# Yersinia pestis Guanylate kinase (gmk)

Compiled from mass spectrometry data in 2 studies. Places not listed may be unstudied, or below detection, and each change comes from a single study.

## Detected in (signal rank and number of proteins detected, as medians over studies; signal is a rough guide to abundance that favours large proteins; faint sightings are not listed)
- cultured cells; rank 360 of 1600 (1 study)
- flea proventriculus (Yersinia pestis with Xenopsylla cheopis); rank 700 of 1300 (1 study)

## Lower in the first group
- Yersinia pestis KIM10+ grown in LB broth at 37 °C to mid-exponential phase | hdfR deletion vs wild type, grown at 37 °C | 1.8-fold (n=5)